Title: Mrpl14 (Large ribosomal subunit protein uL14m), Rattus norvegicus

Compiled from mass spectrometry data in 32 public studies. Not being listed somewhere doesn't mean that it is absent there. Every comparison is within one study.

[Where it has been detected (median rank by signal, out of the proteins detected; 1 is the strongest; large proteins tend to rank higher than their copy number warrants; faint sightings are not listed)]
- atrial cardiomyocytes: #870 of 4400 (1 study)
- kidney tubules: #1300 of 5900 (1 study)
- left ventricle: #1700 of 5400 (1 study)
- heart: #1600 of 4400 (7 studies, 1100 to 3600)
- right ventricle: #1800 of 5300 (1 study)
- INS-1E cells: #2600 of 10000 (1 study)
- glomerulus: #2000 of 6200 (1 study)
- heart left ventricle: #1600 of 3900 (1 study)
- kidney: #2200 of 6200 (4 studies, 1500 to 3000)
- heart ventricle: #1400 of 2100 (1 study)
- spleen: #1800 of 2600 (1 study)
- bone marrow mesenchymal stromal cells: #3000 of 7300 (1 study)
- right atrium: #2700 of 5700 (1 study)
- left atrium: #2700 of 5600 (1 study)
- cultured neuronal cells: #3000 of 6300 (1 study)
- liver: #2500 of 4300 (4 studies, 1600 to 2800)
- cardiomyocytes: #3000 of 5500 (1 study)
- submandibular gland: #2800 of 4700 (1 study)
- testis: #2700 of 4200 (2 studies, 1900 to 3500)
- INS-1 cells: #3300 of 5000 (1 study)
- hippocampus: #4600 of 8500 (2 studies, 4000 to 5300)
- spinal cord: #3900 of 5500 (2 studies, 3400 to 4400)
- neurointermediate lobe of pituitary: #4500 of 7300 (2 studies, 4400 to 4500)
- primitive heart tube: #4600 of 7100 (1 study)
- heart primordium: #4700 of 7200 (1 study)

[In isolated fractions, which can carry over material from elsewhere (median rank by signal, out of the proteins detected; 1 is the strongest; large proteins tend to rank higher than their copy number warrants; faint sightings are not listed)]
- INS-1E cells, membranes: #1300 of 9300 (1 study)

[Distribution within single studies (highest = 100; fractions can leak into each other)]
- left ventricle 100, right ventricle 79, left atrium 38, right atrium 34
- kidney 100, skeletal muscle 65, testis 49, lung 21
- fractions of INS-1E cells: membranes 100, whole 42, nucleus 36

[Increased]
- membrane-enriched fraction of rat L6 myoblast cell line differentiated into myotubes; 7-day myotubes vs undifferentiated myoblasts: 1.4-fold (n=3)

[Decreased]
- frontal cortex of 40-week-old rats; spontaneously hypertensive vs Wistar Kyoto rats, both 40 weeks old: 2.1-fold (n=4)
- liver microsomal fraction of adult male Wistar rats; morphine (10 mg/kg daily, 10 days) vs saline control: 1.8-fold (n=3)

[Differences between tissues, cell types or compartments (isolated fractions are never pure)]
- Rattus norvegicus INS-1E cells; membrane fraction vs total lysate: 1.9-fold higher (n=3)
- Rattus norvegicus; kidney vs lung: 2.7-fold higher (n=8, technical repeats)
- heart tissue of rats; left atrium vs left ventricle: 2.7-fold lower (n=3)
- Rattus norvegicus; lung vs kidney: 5-fold lower (n=4)
- heart tissue of rats; right atrium vs right ventricle: 2.3-fold lower (n=3)
- Rattus norvegicus; testis vs kidney: 2-fold lower (n=4)